# Macaca fascicularis SH3 domain containing GRB2 like 2, endophilin A1 (SH3GL2)

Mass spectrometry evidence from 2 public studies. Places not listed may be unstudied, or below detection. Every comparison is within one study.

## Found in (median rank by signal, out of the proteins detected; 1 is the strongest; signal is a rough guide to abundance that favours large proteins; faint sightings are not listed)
cerebral cortex: no. 120 of 5300 (1 study)
spinal cord: no. 370 of 5200 (1 study)

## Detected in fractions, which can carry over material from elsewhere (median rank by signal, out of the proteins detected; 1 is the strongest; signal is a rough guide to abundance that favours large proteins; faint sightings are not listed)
cerebral cortex, synaptosomes: no. 170 of 7900 (1 study)